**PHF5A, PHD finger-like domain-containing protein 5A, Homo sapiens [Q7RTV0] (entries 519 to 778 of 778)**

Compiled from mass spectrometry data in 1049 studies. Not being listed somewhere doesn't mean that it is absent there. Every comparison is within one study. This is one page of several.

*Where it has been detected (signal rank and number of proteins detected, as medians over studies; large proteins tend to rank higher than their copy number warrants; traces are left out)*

COR-L24 cells [rank 3200 of 8500 (1 study)]
NCH82 cells [rank 1800 of 2600 (1 study)]
nasal mucosa [rank 2200 of 4000 (1 study)]
LS1034 cells [rank 3100 of 7900 (1 study)]
BT-549 cells [rank 2700 of 5900 (4 studies, 920 to 3400)]
ovarian clear cell carcinoma cells [rank 2700 of 6100 (1 study)]
iPSC-derived microglia [rank 2900 of 6700 (2 studies, 2100 to 3600)]
A673 cells [rank 2800 of 6300 (1 study)]
adipose tissue mast cells [rank 1900 of 3000 (1 study)]
neural stem cell spheroids [rank 1800 of 2600 (1 study)]
macrophages [rank 2200 of 3900 (1 study)]
craniopharyngioma [rank 2100 of 3600 (1 study)]
NCI-H838 cells [rank 2000 of 3100 (1 study)]
Ramos cells [rank 2400 of 4500 (5 studies, 810 to 3300)]
skeletal muscle myotubes [rank 2100 of 3400 (2 studies, 2000 to 2100)]
HMy2.C1R cells [rank 3100 of 7700 (1 study)]
monocyte-derived mature dendritic cells [rank 2200 of 3900 (1 study)]
SW480 and SW620 cells [rank 2200 of 3700 (1 study)]
ileum [rank 2100 of 3500 (1 study)]
MDA-MB-231-LM2 cells [rank 2700 of 5600 (1 study)]
mature monocyte-derived dendritic cells (Homo sapiens with human herpesvirus 1) [rank 2200 of 3800 (1 study)]
hepatic progenitor cells [rank 2100 of 3400 (1 study)]
iPSC-derived cardioids [rank 2400 of 4600 (1 study)]
H1944 cells [rank 1900 of 2700 (1 study)]
pancreatic neuroendocrine neoplasm [rank 3000 of 7000 (1 study)]
lymphoblastoid cells [rank 2200 of 3600 (2 studies, 1400 to 3000)]
heart [rank 2400 of 4200 (1 study)]
breast [rank 3000 of 6600 (2 studies, 1500 to 4500)]
foreskin fibroblasts [rank 2600 of 5100 (2 studies, 1800 to 3500)]
regulatory T cells [rank 2100 of 3100 (1 study)]
dental pulp stem cells [rank 2400 of 4400 (1 study)]
enteroids [rank 2900 of 6300 (1 study)]
colon mucosa [rank 2500 of 4600 (2 studies, 2100 to 2900)]
naive pluripotent stem cells [rank 2400 of 4300 (1 study)]
cytotrophoblast progenitor cells [rank 2000 of 2900 (1 study)]
osteosarcoma cells [rank 3100 of 7100 (1 study)]
differentiated neural progenitor cells [rank 2900 of 5900 (1 study)]
hepatic stellate cells [rank 3000 of 6400 (1 study)]
KM12L4a cells [rank 2800 of 5600 (1 study)]
OE33 cells [rank 2500 of 4600 (2 studies, 2500 to 2600)]
giant cell tumor of bone cells [rank 3200 of 7000 (1 study)]
tonsil [rank 2700 of 5000 (1 study)]
colon goblet cells [rank 3100 of 6800 (1 study)]
neuroblastoma cells [rank 2300 of 3800 (1 study)]
skin mast cells [rank 2000 of 2900 (1 study)]
TEX cells [rank 3100 of 6800 (1 study)]
myoblasts [rank 2200 of 3400 (1 study)]
hepatocytes [rank 2600 of 4800 (4 studies, 1800 to 3200)]
bone marrow mesenchymal stromal cells [rank 2700 of 4800 (2 studies, 2100 to 3200)]
HFFF-TERT fibroblasts (Homo sapiens with human cytomegalovirus) [rank 3300 of 7300 (1 study)]
TT cells [rank 3500 of 8100 (1 study)]
bronchial epithelial cells (Homo sapiens with Severe acute respiratory syndrome-related coronavirus) [rank 2800 of 5400 (1 study)]
pancreatic tumor epithelium [rank 2200 of 3200 (1 study)]
coronary artery smooth muscle cells [rank 2400 of 4000 (1 study)]
colorectal adenoma [rank 3100 of 6300 (2 studies, 2400 to 3700)]
peripheral blood mononuclear cells [rank 3000 of 5900 (3 studies, 1600 to 3400)]
oral squamous cell carcinoma [rank 2600 of 4600 (1 study)]
hepatocyte-like cells [rank 2200 of 3300 (1 study)]
A375R cells [rank 2900 of 5600 (1 study)]
VCaP cells [rank 3100 of 6300 (2 studies, 2900 to 3400)]
MRC-5 cells (Homo sapiens with Simian adenovirus Y25 with Severe acute respiratory syndrome coronavirus 2) [rank 3000 of 5900 (1 study)]
cerebellum [rank 2400 of 3600 (2 studies, 2200 to 2500)]
low-density neutrophils [rank 2300 of 3200 (1 study)]
451Lu cells [rank 2500 of 4000 (1 study)]
kidney cortex [rank 3100 of 6200 (1 study)]
H4 neuroglioma cells [rank 2400 of 3500 (1 study)]
bone marrow mesenchymal stem cells [rank 3000 of 5500 (2 studies, 2300 to 3700)]
synovial fibroblasts [rank 3100 of 6000 (1 study)]
MUTZ-3 cells [rank 2600 of 4200 (1 study)]
MEL202 R625G-DEG cells [rank 3600 of 7900 (1 study)]
MRC-5 cells [rank 3100 of 5900 (1 study)]
1321N1 cells [rank 4300 of 11000 (1 study)]
liver spheroids [rank 3200 of 5900 (1 study)]
myotubes [rank 2800 of 4800 (1 study)]
CA1 region of hippocampus [rank 3000 of 5300 (1 study)]
intracellular in epithelial cells (Pseudomonas aeruginosa with Homo sapiens) [rank 2700 of 4200 (1 study)]
liver [rank 2900 of 4800 (7 studies, 2300 to 3100)]
osteoblasts [rank 3500 of 7100 (1 study)]
GP2d cells [rank 3300 of 6200 (1 study)]
carotid atherosclerotic plaque [rank 2800 of 4400 (1 study)]
NCI-H1568 cells [rank 3500 of 7200 (1 study)]
blood neutrophils [rank 2800 of 4300 (5 studies, 2200 to 2900)]
cholangiocytes [rank 3600 of 7500 (1 study)]
white matter [rank 3500 of 6900 (1 study)]
bladder cancer cell lines [rank 2900 of 4900 (1 study)]
PNT1A cells [rank 3100 of 5300 (1 study)]
H4 cells [rank 3000 of 5100 (1 study)]
entorhinal cortex [rank 3000 of 4800 (1 study)]
iPSC-derived retinal pigment epithelium [rank 3700 of 7600 (1 study)]
germinal vesicle oocytes [rank 3400 of 6000 (1 study)]
mesangial cells [rank 3600 of 6800 (1 study)]
perirhinal cortex [rank 3000 of 4900 (1 study)]
bronchial epithelial cells (Homo sapiens with Severe acute respiratory syndrome coronavirus 2) [rank 3200 of 5400 (1 study)]
high-grade glioma [rank 3000 of 4600 (1 study)]
mammary xenograft tumor (Homo sapiens with Mus musculus) [rank 4000 of 8100 (1 study)]
urinary bladder [rank 3000 of 4600 (1 study)]
left atrium [rank 3300 of 5300 (1 study)]
THP-1 macrophages (Homo sapiens with Vaccinia virus) [rank 3800 of 7200 (1 study)]
hippocampus [rank 3100 of 4700 (2 studies, 2700 to 3500)]
right atrium [rank 3300 of 5200 (2 studies, 3100 to 3400)]
prefrontal cortex [rank 4300 of 8500 (1 study)]
Mast97 cells [rank 4400 of 8700 (1 study)]
anterior lens capsule [rank 3500 of 5500 (1 study)]
left ventricle [rank 3700 of 6100 (2 studies, 3200 to 4300)]
gingival fibroblasts (Homo sapiens with Human alphaherpesvirus 1) [rank 3500 of 5200 (1 study)]
NCI-H929 cells [rank 4500 of 8500 (1 study)]
MAST109 cells [rank 4500 of 8700 (1 study)]
HCCLM3 cells [rank 3800 of 5800 (1 study)]
OCI-Ly1 cells [rank 4400 of 7900 (1 study)]
KBM-7 cells [rank 4400 of 7500 (1 study)]
soleus muscle [rank 3900 of 5800 (1 study)]
KCNR cells [rank 4900 of 8700 (1 study)]
placenta barrier model [rank 4400 of 7000 (1 study)]
testis [rank 4000 of 5700 (1 study)]
JJN-3 cells [rank 4900 of 8400 (1 study)]
urothelial cells [rank 4900 of 7500 (1 study)]
urothelial cells (Homo sapiens with BK polyomavirus) [rank 4900 of 7500 (1 study)]
renal proximal tubular epithelial cells (Homo sapiens with BK polyomavirus) [rank 4900 of 7500 (1 study)]
renal proximal tubular epithelial cells [rank 5000 of 7500 (1 study)]
LM2 cells [rank 5100 of 7400 (1 study)]

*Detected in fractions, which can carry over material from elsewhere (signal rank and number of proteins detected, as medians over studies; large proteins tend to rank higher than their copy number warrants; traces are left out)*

IMR-90 cells, insoluble fraction [rank 98 of 7300 (1 study)]
IMR-90 cells, soluble fraction [rank 170 of 7100 (1 study)]
HEK293F cells, nucleus [rank 270 of 5100 (1 study)]
HEK293 cells, Sarkosyl-soluble fraction [rank 270 of 3300 (1 study)]
U2OS cells, chromatin [rank 290 of 3600 (2 studies, 200 to 390)]
foreskin fibroblasts, nucleus [rank 360 of 4500 (1 study)]
MDA-MB-231 cells, nucleus [rank 420 of 4600 (1 study)]
HEK293 cells, polysome fractions 11-20 [rank 350 of 2300 (1 study)]
coronary artery endothelial cells, nucleus [rank 260 of 1200 (1 study)]
U2OS cells, nucleus [rank 370 of 2300 (2 studies, 360 to 380)]
U2OS cells, microtubule-enriched residue [rank 420 of 2800 (1 study)]
HEK293 cells, nucleoplasm [rank 540 of 3700 (2 studies, 430 to 650)]
HL-60 cells, nucleus [rank 390 of 1900 (1 study)]
engineered vascular tissue, ECM-enriched extract (guanidine) [rank 930 of 7800 (1 study)]
HD-MB03 cells, nucleus [rank 500 of 2200 (1 study)]
AC16 cells, extracellular vesicles [rank 490 of 2000 (1 study)]
HEK293 cells, polysome fractions 9-10 [rank 590 of 2900 (1 study)]
A549 cells, nucleus [rank 440 of 1500 (1 study)]
SU-DHL-5 cells, chromatin [rank 670 of 3400 (1 study)]
SW480 cells, culture medium [rank 820 of 5100 (1 study)]
HAP1 cells, nucleus [rank 570 of 2400 (1 study)]
KBM-7 cells, chromatin [rank 700 of 3200 (1 study)]
BLaER1 cells, chromatin [rank 900 of 4800 (1 study)]
kidney organoids, extracellular matrix [rank 910 of 3500 (1 study)]
kidney organoids, cellular fraction [rank 1000 of 4100 (1 study)]
HCT116 cells, cytoplasm [rank 920 of 3200 (1 study)]
hippocampus, RIPA buffer extract [rank 1100 of 4200 (1 study)]
HEK293 cells, chromatin [rank 1200 of 4500 (1 study)]
NGP cells, plasma membrane [rank 1300 of 5500 (1 study)]
colorectal cancer cell lines, culture medium [rank 1200 of 4100 (1 study)]
LS1034 cells, culture medium [rank 1500 of 5700 (1 study)]
engineered vascular tissue, soluble extract [rank 2200 of 8100 (1 study)]
fibroblasts, nucleus [rank 2000 of 6600 (1 study)]

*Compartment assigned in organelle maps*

nucleus [U2OS cells, NCI-H727 cells, Flp-In 293 cells, liver, HEK293 cells, SGBS adipocytes, SGBS preadipocytes, THP-1 cells, iNeurons, CFBE41o- cells]

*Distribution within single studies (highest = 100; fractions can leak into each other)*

haematopoietic and lymphoid cancer cell lines 100, upper aerodigestive tract cancer cell lines 66, prostate cancer cell lines 63, urinary tract cancer cells 63, down to thyroid cancer cells 28
induced pluripotent stem cells 100, neural progenitor cells 62, cortical neurons 43
THP-1 cells 100, PL-21 cells 89, Kasumi-1 cells 86, KG-1 cells 83, down to SET-2 cells 45
KYSE-270 cells 100, SU.86.86 cells 96, COR-L24 cells 55, TT cells 45
embryonic stem cells 100, 2102Ep cells 91, foreskin fibroblasts 49
Jurkat cells 100, HEK293T cells 68, CAL-33 cells 67, SK-N-AS cells 49
stromal vascular fraction 100, white adipose tissue 78, adipocytes 47
Jurkat cells 100, SK-MEL-2 cells 94, K562 cells 92, NCI-H2030 cells 80, down to MCF7 cells 45
JHOC-5 cells 100, ES-2 cells 93, CaOV3 cells 84, SK-OV-3 cells 78, down to A2780 cells 36
fractions of HEK293T cells: microsomes 100, SEC61b-positive ER membrane vesicles 96, whole 38

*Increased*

dBET6-resistant vs parental, in human A1847 ovarian cancer cells: 2.1× (n=4)
thalidomide-degrader-resistant vs parental, in human A1847 ovarian cancer cells: 1.9× (n=4)
gemcitabine (20 nM, 24 h) vs untreated, in human A375 melanoma cells: 1.8× (n=3)
CR-1-31-B (10 nM, 36 h) vs DMSO, in human A375 melanoma cells: 1.9× (n=4)
doxycycline-induced EWSR1-FLI1 knockdown vs untreated, in human A673 Ewing sarcoma cells with doxycycline-inducible EWSR1-FLI1 shRNA: 1.5× (n=3)
SARS-CoV-2 infection vs mock, in primary human brain astrocytes cultured from healthy cortical tissue: 1.4× (n=3)
HIV-1 and SARS-CoV-2 co-infection vs mock, in primary human brain astrocytes cultured from healthy cortical tissue: 1.4× (n=3)
active eosinophilic esophagitis vs controls without active disease, in esophageal biopsies from people: 1.5× (n=15)
iPSC 201B7 vs parental dermal fibroblasts, in human induced pluripotent stem cells 201B7 vs human dermal fibroblasts HDF1388 in culture: 2.5× (n=3)
JC polyomavirus infection (day 21) vs mock infection, in small extracellular vesicles from the supernatant of human iPSC-derived astrocytes: quantified only in JCPyV D21 (n=4)
JC polyomavirus infection (day 28) vs mock infection, in small extracellular vesicles from the supernatant of human iPSC-derived astrocytes: 3× (n=4)
day 7 of differentiation vs day 0 iPSCs, in human Ff-I01 iPSCs differentiated into hepatocyte-like cells in 2D culture: 1.4× (n=3)
hepatocellular carcinoma tumor vs adjacent non-tumor tissue, in liver tissue from patients with hepatocellular carcinoma: 1.6× (n=124)
hepatocellular carcinoma tumor vs matched adjacent non-tumor tissue, in liver tissue of hepatocellular carcinoma patients: 1.5× (n=8)
TNF (24 h) vs untreated, in cultured human lung microvascular endothelial cells: 1.6× (n=3)
squamous cell carcinoma vs adenocarcinoma, in primary non-small cell lung tumours from patients: 1.6× (n=24)
formalin-fixed paraffin-embedded vs fresh frozen preservation, in WHO grade I meningioma tumour tissue from patients: 1.6× (n=8)
extracellular ORF8 (48 h) vs mock, in human monocyte-derived M0 macrophages differentiated in culture with M-CSF: 1.6× (n=3)
oxaliplatin vs untreated, both with OGT knockdown, in human SW620 colorectal cancer cells: 1.9× (n=3)

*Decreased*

SARS-CoV-2 infection vs mock, both vehicle-treated, in primary normal human bronchial epithelial cells (NHBE) grown in culture: 1.6× (n=6)
BT-549 triple-negative breast cancer cells vs non-tumorigenic MCF-10A cells, in human BT-549 breast cancer cells vs human MCF-10A breast epithelial cells: 1.6× (n=9)
day 120 vs day 0 of differentiation, in human cerebral organoids derived from stem cells: 1.4× (n=4)
PCM554 vs control, in human colon cancer epithelial cells in culture: 1.6× (n=3)
conversion into adipocyte-like cells vs non-converted fibroblasts, in normal human dermal fibroblasts cultured in vitro: 2.5× (n=6)
30 days of differentiation vs undifferentiated stem cells, in human neocortex-derived neuroepithelial stem cell cultures: 1.5× (n=3)
60 days of differentiation vs undifferentiated stem cells, in human neocortex-derived neuroepithelial stem cell cultures: 1.7× (n=3)
90 days of differentiation vs undifferentiated stem cells, in human neocortex-derived neuroepithelial stem cell cultures: 2.1× (n=3)
5 µM FRB44 vs untreated, in patient-derived GNS166 glioma stem cells cultured as adherent neural stem cell cultures: 1.6× (n=4)
hydrocortisone (2.75 µM, 48 h) vs vehicle, in human H1944 lung adenocarcinoma cells grown after hormone deprivation: 1.5× (n=3)
14 days on 3D PDMS scaffolds vs day 0, in CD34-positive hematopoietic stem cells from mobilized peripheral blood of healthy donors, expanded in vitro: 1.5× (n=4)
day 12 of hepatogenic differentiation vs day 0 undifferentiated, in human induced pluripotent stem cells undergoing hepatogenic differentiation: 2.1× (n=4)
day 12 of HC3X differentiation vs day 0 undifferentiated, in human induced pluripotent stem cells undergoing hepatogenic differentiation: 2.9× (n=4)
day 20 of HC3X differentiation vs day 0 undifferentiated, in human induced pluripotent stem cells undergoing hepatogenic differentiation: 3.8× (n=4)
miR-940 overexpression vs control pre-miR transfection, in human HT-1080 fibrosarcoma cells: 2.1× (n=4)
ionizing radiation-induced senescence vs proliferating cells, in human hTERT RPE-1 retinal pigment epithelial cells: 2× (n=4)
Ngn2-induced neurons (18 days) vs hiPSCs, in human hiPSC-derived Ngn2-induced neurons vs human hiPSCs: 2.4× (n=2)
day 40 neurons vs undifferentiated iPSCs, in human iPSC-derived NGN2-induced glial-free excitatory neurons (igNeurons) differentiated from iPSCs: 4.5× (n=3)
day 7 of neuronal induction vs undifferentiated iPSCs, in human iPSC-derived cells carrying doxycycline-inducible NGN2, cultured feeder-free: 1.6× (n=3)
day 14 of neuronal induction vs undifferentiated iPSCs, in human iPSC-derived cells carrying doxycycline-inducible NGN2, cultured feeder-free: 1.8× (n=3)
day 60 vs day 5 of maturation, cTnC D65A mutant, in human iPSC-derived cardiomyocytes: 5.3× (n=3)
iPSC-derived endothelial cells (day 21) vs undifferentiated iPSCs, in human iPSC-derived endothelial cells vs human induced pluripotent stem cells: 2.2× (n=3)
day 14 of neuronal differentiation vs undifferentiated iPSCs, in human KOLF2.1J iPSCs differentiated into neurons in culture: 1.8× (n=5)
day 21 of neuronal differentiation vs undifferentiated iPSCs, in human KOLF2.1J iPSCs differentiated into neurons in culture: 2.2× (n=5)
day 28 of neuronal differentiation vs undifferentiated iPSCs, in human KOLF2.1J iPSCs differentiated into neurons in culture: 2.4× (n=5)
day 21 of differentiation vs day 0 iPSCs, in human Ff-I01 iPSCs differentiated into hepatocyte-like cells in 2D culture: 1.4× (n=3)
differentiation day 4 (96 h) vs proliferating myoblasts (day -1), in immortalized human KM155C25 skeletal muscle satellite cells: 1.3× (n=3)
A-83-01 vs no inhibitor, both with TGFb, in human LX2 hepatic stellate cells: 1.8× (n=3)
palbociclib (7 days) vs DMSO, in serum-containing medium, in human MDA-MB-231 breast cancer cells: 1.9× (n=2)
palbociclib (7 days) vs DMSO, serum-free medium for the last 24 h, in human MDA-MB-231 breast cancer cells: 1.6× (n=3)
MDA-MB-231 triple-negative breast cancer cells vs non-tumorigenic MCF-10A cells, in human MDA-MB-231 breast cancer cells vs human MCF-10A breast epithelial cells: 1.5× (n=9)
wheldone (1 µM, 24 h) vs DMSO, in human OV231 ovarian cancer cells: 1.5× (n=3)
wheldone (1 µM, 24 h) vs DMSO, in human OVCAR3 ovarian cancer cells: 1.7× (n=3)
day 8 vs day 0 of neuronal induction, 2D culture, in human ReNcell neural stem cells differentiated into neurons: 1.3× (n=2)
day 18 vs day 0 of neuronal induction, 2D culture, in human ReNcell neural stem cells differentiated into neurons: 1.7× (n=2)
day 8 vs day 0 of neuronal induction, 3D culture, in human ReNcell neural stem cells differentiated into neurons: 1.3× (n=2)
day 18 vs day 0 of neuronal induction, 3D culture, in human ReNcell neural stem cells differentiated into neurons: 1.9× (n=2)
palbociclib 6 days vs 2 days, in human RPE1 cells arrested in G1 with palbociclib: 1.5× (n=3)
palbociclib alone (enlarged) vs palbociclib plus Torin1 for 6 days, in human RPE1 cells arrested in G1 with palbociclib: 1.3× (n=3)
enlarged cells vs contact-inhibited cells, both in palbociclib for 6 days, in human RPE1 cells arrested in G1 with palbociclib: 1.4× (n=3)
2 days after wounding vs 1 day after wounding, in full-thickness skin biopsies from leg wounds of healthy older adults: 1.4× (n=14)
7 days after wounding vs 1 day after wounding, in full-thickness skin biopsies from leg wounds of healthy older adults: 1.6× (n=14)
day 90 vs day 60, in intact dorsal forebrain-enriched telencephalic organoids grown from human H9 embryonic stem cells: 1.3× (n=3)
temozolomide for 6 days vs untreated, in human U251 glioblastoma cells under continuous temozolomide treatment: 2.2× (n=5)
TBXT-inhibiting DARPin D4 vs control DARPin E3_5, both with non-targeting sgRNA, in human UM-Chor1 chordoma cells expressing Cas9: 2.4× (n=3)

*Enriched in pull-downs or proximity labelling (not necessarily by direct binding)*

FLAG-PLIN5 pull-down vs FLAG-β-Gal pull-down, in anti-FLAG pull-downs from human AC16 cardiomyocytes: 5.1× (n=3)
FLAG-PLIN5(Δ461-463) pull-down vs FLAG-β-Gal pull-down, in anti-FLAG pull-downs from human AC16 cardiomyocytes: 3.8× (n=3)
DHX15 pull-down vs control IgG, in immunoprecipitates from cultured human cells carrying a control Renilla sgRNA: 24× (n=3)
TTC33-EGFP pull-down vs non-tagged control, in anti-GFP pull-downs from human HEK293-derived cells: quantified only in TTC33-EGFP (n=3)
MBP-TTC33 pull-down vs empty-vector control, in pull-downs from human HEK293 cells: quantified only in MBP-TTC33 (n=2)
H1.2 pull-down vs beads only, in Strep-tag pull-downs from human HEK293T cell lysate with recombinant H1.2 bait vs Strep-tag pull-downs from human HEK293T cell lysate with no bait protein: 13× (n=3)
ZNF746 miniTurbo pull-down (DMSO) vs NLS-miniTurbo control, in streptavidin pull-downs of biotinylated proteins from human HEK293T cells expressing miniTurbo fusions: quantified only in ZNF746 DMSO (n=3)
HA-FBXO31(ΔF-box, D334N) pull-down vs no-bait control, untreated cells, in anti-HA pull-downs from FBXO31-knockout human HEK293T cells expressing HA-FBXO31(ΔF-box, D334N) vs FBXO31-knockout human HEK293T cells without HA-tagged bait, anti-HA pull-downs: quantified only in D334N IP (n=3)
GFP-PP1-NIPP1 pull-down vs GFP alone, in anti-GFP pull-downs from human HEK293T cells: quantified only in GFP-PP1-NIPP1 (n=3)
probe BG135 pull-down vs control beads, in streptavidin bead pull-downs from lysate of human INA-6 myeloma cells: 11× (n=3)
MBD3-3xFLAG pull-down vs untagged control pull-down, in anti-FLAG pull-downs from nuclear extract of human induced pluripotent stem cells: 2.3× (n=3)
anti-FUS IP vs anti-Flag control IP, wild-type, arsenite-stressed, in immunoprecipitates from human induced pluripotent stem cells: quantified only in WT arsenite FUS IP (n=3)
anti-FUS IP vs anti-Flag control IP, FUS P525L mutant, arsenite-stressed, in immunoprecipitates from human induced pluripotent stem cells: quantified only in P525L arsenite FUS IP (n=3)
wild-type FUS-eGFP pull-down vs untargeted control pull-down, in anti-GFP pull-downs from human iPSC-derived neurons: 2.3× (n=3)
UVC-irradiated EdU-labelled vs UVC-irradiated unlabelled, in anti-EdU/streptavidin pull-downs of repaired chromatin from hTert-immortalised human skin fibroblasts: 2.1× (n=3)
MCL1 pull-down vs control IgG, in HUWE1 siRNA cells, in immunoprecipitates from human U2OS cells: quantified only in MCL1 IP, HUWE1 knockdown (n=3)

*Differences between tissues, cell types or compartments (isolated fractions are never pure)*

embryonal carcinoma cells vs foreskin fibroblasts, in Homo sapiens: 1.9× higher (n=3)
primary adipocytes vs stromal vascular fraction, in Homo sapiens: 2.1× lower (n=7)
immune-enriched vs tumor-enriched cellular neighborhood, in archival FFPE triple-negative breast cancer tissue, laser-microdissected cellular neighborhoods: 1.6× lower (n=4)
CAF secretome vs colorectal cancer cell secretome, in Homo sapiens culture medium: 1.5× lower (n=9)
nucleus vs cytosol, resting cells, in Homo sapiens CD4+ T cells: 3.8× higher (n=3)
isolated cerebral vessels vs bulk cortical tissue, in cortical brain tissue of healthy adult humans: 8.2× higher (n=4)
embryonic stem cells vs foreskin fibroblasts, in Homo sapiens: 2.1× higher (n=3)
fibroblasts vs iPSCs, in Homo sapiens: 1.6× lower (n=3)
foreskin fibroblasts vs H9 embryonic stem cells, in Homo sapiens: 1.5× lower (n=3)
foreskin fibroblasts vs HS980 embryonic stem cells, in Homo sapiens: 1.7× lower (n=3)
nuclear vs cytoplasmic fraction, mock-infected, in Homo sapiens foreskin fibroblasts: 23× higher (n=3)
nuclear fraction vs cytoplasmic fraction, in Homo sapiens HEK293F cells: 23× higher (n=4)
microsomes vs cell lysate, in human HEK293T cells expressing cleavable epitope-tagged SEC61b: 2.5× higher (n=3)
neurites vs somata, wild-type ZNF804A, in Homo sapiens iPSC-derived cortical neurons: 2.7× lower (n=5)
skull vs vertebra, in Homo sapiens: 1.7× lower (n=15)

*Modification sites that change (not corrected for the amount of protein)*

K73 acetylation (Q7RTV0): HDAC3 knockout with catalytically inactive HDAC3 vs wild type, in human HAP1 cells: 1.5× higher (n=3)